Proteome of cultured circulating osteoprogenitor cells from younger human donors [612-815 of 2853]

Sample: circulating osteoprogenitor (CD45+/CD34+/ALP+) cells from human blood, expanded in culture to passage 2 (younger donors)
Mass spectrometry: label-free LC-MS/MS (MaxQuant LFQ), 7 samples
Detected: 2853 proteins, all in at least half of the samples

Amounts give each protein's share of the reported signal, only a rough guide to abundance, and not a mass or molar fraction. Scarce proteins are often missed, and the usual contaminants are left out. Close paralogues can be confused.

Gene name	Description	Share (%)
RPS6	Small ribosomal subunit protein eS6	0.021
HNRNPR	Heterogeneous nuclear ribonucleoprotein R	0.021
HDGF	Hepatoma-derived growth factor	0.021
AK2	Adenylate kinase 2, mitochondrial	0.021
ABR	Active breakpoint cluster region-related protein	0.021
ALDH9A1	4-trimethylaminobutyraldehyde dehydrogenase	0.021
ATP6V1H	V-type proton ATPase subunit H	0.021
NPL	N-acetylneuraminate lyase	0.021
UGP2	UTP--glucose-1-phosphate uridylyltransferase	0.021
EIF2S3/EIF2S3B	Eukaryotic translation initiation factor 2 subunit 3	0.021
RPL27	Large ribosomal subunit protein eL27	0.021
GSTK1	Glutathione S-transferase kappa 1	0.021
PECAM1	Platelet endothelial cell adhesion molecule	0.021
AP2A1	AP-2 complex subunit alpha-1	0.021
GMFG	Glia maturation factor gamma	0.021
SEC13	Protein SEC13 homolog	0.021
MGLL	Monoglyceride lipase	0.021
U2AF2	Splicing factor U2AF 65 kDa subunit	0.021
MYDGF	Myeloid-derived growth factor	0.021
SLC25A24	Mitochondrial adenyl nucleotide antiporter SLC25A24	0.021
CPPED1	Serine/threonine-protein phosphatase CPPED1	0.021
UBE2D3/UBE2D2	Ubiquitin-conjugating enzyme E2 D3	0.02
GBP5	Guanylate-binding protein 5	0.02
COPE	Coatomer subunit epsilon	0.02
CCT7	T-complex protein 1 subunit eta	0.02
EZR	Ezrin	0.02
SRSF2	Serine/arginine-rich splicing factor 2	0.02
WASF2	Actin-binding protein WASF2	0.02
RPL6	Large ribosomal subunit protein eL6	0.02
RAC1/RAC3	Ras-related C3 botulinum toxin substrate 1	0.02
RAB14	Ras-related protein Rab-14	0.02
RPL7A	Large ribosomal subunit protein eL8	0.02
ITGB1	Integrin beta-1	0.02
ARHGAP1	Rho GTPase-activating protein 1	0.02
TNFAIP8	Tumor necrosis factor alpha-induced protein 8	0.02
CORO7	Coronin-7	0.02
IPO7	Importin-7	0.02
ATP6V1F	V-type proton ATPase subunit F	0.02
DECR1	2,4-dienoyl-CoA reductase [(3E)-enoyl-CoA-producing], mitochondrial	0.02
SRSF10	Serine/arginine-rich splicing factor 10	0.02
AP2A2	AP-2 complex subunit alpha-2	0.02
MNDA	Myeloid cell nuclear differentiation antigen	0.019
ATP6V1C1	V-type proton ATPase subunit C 1	0.019
ATP5PO	ATP synthase peripheral stalk subunit OSCP, mitochondrial	0.019
ILF3	Interleukin enhancer-binding factor 3	0.019
DEK	Protein DEK	0.019
POR	NADPH--cytochrome P450 reductase	0.019
PA2G4	Proliferation-associated protein 2G4	0.019
MTX2	Metaxin-2	0.019
PRCP	Lysosomal Pro-X carboxypeptidase	0.019
NQO1	NAD(P)H dehydrogenase [quinone] 1	0.019
GET3	ATPase GET3	0.019
PRKAR1A	cAMP-dependent protein kinase type I-alpha regulatory subunit	0.019
ELOB	Elongin-B	0.019
NCF1/NCF1B	Neutrophil cytosol factor 1	0.019
OTUB1	Ubiquitin thioesterase OTUB1	0.019
TFRC	Transferrin receptor protein 1	0.019
FUS	RNA-binding protein FUS	0.019
EPRS1	Bifunctional glutamate/proline--tRNA ligase	0.019
SP100	Nuclear autoantigen Sp-100	0.019
MYOF	Myoferlin	0.019
ADGRE5	Adhesion G protein-coupled receptor E5	0.019
TMED10	Transmembrane emp24 domain-containing protein 10	0.019
NUCB1	Nucleobindin-1	0.019
EIF3C/EIF3CL	Eukaryotic translation initiation factor 3 subunit C	0.019
UBXN1	UBX domain-containing protein 1	0.019
RRAGC/RRAGD	Ras-related GTP-binding protein C	0.019
SERPINB2	Plasminogen activator inhibitor 2	0.019
NSDHL	Sterol-4-alpha-carboxylate 3-dehydrogenase, decarboxylating	0.019
USP5	Ubiquitin carboxyl-terminal hydrolase 5	0.019
RAB10	Ras-related protein Rab-10	0.019
PSMC5	26S proteasome regulatory subunit 8	0.019
SNX3	Sorting nexin-3	0.019
GNS	N-acetylglucosamine-6-sulfatase	0.019
PNP	Purine nucleoside phosphorylase	0.019
MTHFD1	C-1-tetrahydrofolate synthase, cytoplasmic	0.019
BRK1	Protein BRICK1	0.019
TMEM63A	Mechanosensitive cation channel TMEM63A	0.018
RPL17	Large ribosomal subunit protein uL22	0.018
RPL10A	Large ribosomal subunit protein uL1	0.018
KHDRBS1	KH domain-containing, RNA-binding, signal transduction-associated protein 1	0.018
RALA	Ras-related protein Ral-A	0.018
ARCN1	Coatomer subunit delta	0.018
SNRPF	Small nuclear ribonucleoprotein F	0.018
GMFB	Glia maturation factor beta	0.018
BANF1	Barrier-to-autointegration factor	0.018
COLGALT1	Procollagen galactosyltransferase 1	0.018
DLD	Dihydrolipoyl dehydrogenase, mitochondrial	0.018
SNX6	Sorting nexin-6	0.018
RPL19	Large ribosomal subunit protein eL19	0.018
LUC7L3	Luc7-like protein 3	0.018
DCTN2	Dynactin subunit 2	0.018
TRA2B	Transformer-2 protein homolog beta	0.018
GLIPR2	Golgi-associated plant pathogenesis-related protein 1	0.018
GCLC	Glutamate--cysteine ligase catalytic subunit	0.018
RAP2B	Ras-related protein Rap-2b	0.018
UBR4	E3 ubiquitin-protein ligase UBR4	0.018
ANP32B	Acidic leucine-rich nuclear phosphoprotein 32 family member B	0.018
VAPA	Vesicle-associated membrane protein-associated protein A	0.018
VDAC2	Non-selective voltage-gated ion channel VDAC2	0.017
CAND1	Cullin-associated NEDD8-dissociated protein 1	0.017
PFKL	ATP-dependent 6-phosphofructokinase, liver type	0.017
DDOST	Dolichyl-diphosphooligosaccharide--protein glycosyltransferase 48 kDa subunit	0.017
RPS9	Small ribosomal subunit protein uS4	0.017
SNRPD3	Small nuclear ribonucleoprotein Sm D3	0.017
NDRG1	Protein NDRG1	0.017
GLA	Alpha-galactosidase A	0.017
HPCAL1	Hippocalcin-like protein 1	0.017
SEPTIN9	Septin-9	0.017
TAP2	Antigen peptide transporter 2	0.017
SNRPG/SNRPGP15	Small nuclear ribonucleoprotein G	0.017
DBNL	Drebrin-like protein	0.017
RDX	Radixin	0.017
ABI1	Abl interactor 1	0.017
FABP4	Fatty acid-binding protein, adipocyte	0.017
RANBP1	Ran-specific GTPase-activating protein	0.017
PSMB4	Proteasome subunit beta type-4	0.017
SRP14	Signal recognition particle 14 kDa protein	0.017
RTCB	RNA-splicing ligase RtcB homolog	0.017
UQCRH	Cytochrome b-c1 complex subunit 6, mitochondrial	0.017
LMAN2	Vesicular integral-membrane protein VIP36	0.017
UQCRC1	Cytochrome b-c1 complex subunit 1, mitochondrial	0.017
EHD4	EH domain-containing protein 4	0.017
LAMTOR2	Ragulator complex protein LAMTOR2	0.017
ELMO1	Engulfment and cell motility protein 1	0.017
ACO2	Aconitate hydratase, mitochondrial	0.017
ACADVL	Very long-chain specific acyl-CoA dehydrogenase, mitochondrial	0.017
SEPTIN2	Septin-2	0.017
RPL36	Large ribosomal subunit protein eL36	0.017
DPYSL3	Dihydropyrimidinase-related protein 3	0.017
ACAT1	Acetyl-CoA acetyltransferase, mitochondrial	0.017
APEX1	DNA repair nuclease/redox regulator APEX1	0.017
VAMP3	Vesicle-associated membrane protein 3	0.017
U2AF1	Splicing factor U2AF 35 kDa subunit	0.017
LARS1	Leucine--tRNA ligase, cytoplasmic	0.016
RAD23B	UV excision repair protein RAD23 homolog B	0.016
MAP2K2	Dual specificity mitogen-activated protein kinase kinase 2	0.016
DPP3	Dipeptidyl peptidase 3	0.016
PLBD1	Phospholipase B-like 1	0.016
ATP5F1D	ATP synthase F(1) complex subunit delta, mitochondrial	0.016
SEPTIN7	Septin-7	0.016
EIF3I	Eukaryotic translation initiation factor 3 subunit I	0.016
LSM7	U6 snRNA-associated Sm-like protein LSm7	0.016
IARS1	Isoleucine--tRNA ligase, cytoplasmic	0.016
YARS1	Tyrosine--tRNA ligase, cytoplasmic	0.016
GPX4	Phospholipid hydroperoxide glutathione peroxidase GPX4	0.016
PSMD8	26S proteasome non-ATPase regulatory subunit 8	0.016
RBBP4	Histone-binding protein RBBP4	0.016
UQCRB	Cytochrome b-c1 complex subunit 7	0.016
IMPDH1	Inosine-5'-monophosphate dehydrogenase 1	0.016
ACAA2	3-ketoacyl-CoA thiolase, mitochondrial	0.016
GNAI3	Guanine nucleotide-binding protein G(i) subunit alpha-3	0.016
DAZAP1	DAZ-associated protein 1	0.016
VCL	Vinculin	0.016
UBE2L3/UBE2L5	Ubiquitin-conjugating enzyme E2 L3	0.016
NPEPPS	Puromycin-sensitive aminopeptidase	0.016
RTN1	Reticulon-1	0.016
DNAJC3	DnaJ homolog subfamily C member 3	0.016
CA2	Carbonic anhydrase 2	0.016
SNRPB/SNRPN	Small nuclear ribonucleoprotein-associated proteins B and B'	0.016
RTN3	Reticulon-3	0.016
PRPF19	Pre-mRNA-processing factor 19	0.016
NCF4	Neutrophil cytosol factor 4	0.016
COPA	Coatomer subunit alpha	0.015
RENBP	N-acylglucosamine 2-epimerase	0.015
SEC31A	Protein transport protein Sec31A	0.015
EIF2S1	Eukaryotic translation initiation factor 2 subunit 1	0.015
PSMD2	26S proteasome non-ATPase regulatory subunit 2	0.015
RBM14	RNA-binding protein 14	0.015
PDCD6IP	Programmed cell death 6-interacting protein	0.015
DCXR	L-xylulose reductase	0.015
VASP	Vasodilator-stimulated phosphoprotein	0.015
PSMD3	26S proteasome non-ATPase regulatory subunit 3	0.015
EIF4A3	Eukaryotic initiation factor 4A-III	0.015
TICAM2/TMED7	TIR domain-containing adapter molecule 2	0.015
RPL18A	Large ribosomal subunit protein eL20	0.015
ADSL	Adenylosuccinate lyase	0.015
HNRNPH3	Heterogeneous nuclear ribonucleoprotein H3	0.015
NIBAN2	Protein Niban 2	0.015
RPS23	Small ribosomal subunit protein uS12	0.015
MYO1F	Unconventional myosin-If	0.015
ARMT1	Damage-control phosphatase ARMT1	0.015
ATP1B3	Sodium/potassium-transporting ATPase subunit beta-3	0.015
SSR4	Translocon-associated protein subunit delta	0.015
RPL8	Large ribosomal subunit protein uL2	0.015
ANXA7	Annexin A7	0.015
ANPEP	Aminopeptidase N	0.015
PICALM	Phosphatidylinositol-binding clathrin assembly protein	0.015
SEC24D	Protein transport protein Sec24D	0.015
RALY	RNA-binding protein Raly	0.015
RPN1	Dolichyl-diphosphooligosaccharide--protein glycosyltransferase subunit 1	0.015
TGM2	Protein-glutamine gamma-glutamyltransferase 2	0.015
ITGAL	Integrin alpha-L	0.015
KCNAB2	Voltage-gated potassium channel subunit beta-2	0.015
RAB2A	Ras-related protein Rab-2A	0.015
ADPRS	ADP-ribosylhydrolase ARH3	0.015
CASP1	Caspase-1	0.015
LONP1	Lon protease homolog, mitochondrial	0.015
ARL6IP5	PRA1 family protein 3	0.015
PAK2	Serine/threonine-protein kinase PAK 2	0.015
HDLBP	Vigilin	0.015
DDX1	ATP-dependent RNA helicase DDX1	0.015
SKAP2	Src kinase-associated phosphoprotein 2	0.015
KARS1	Lysine--tRNA ligase	0.015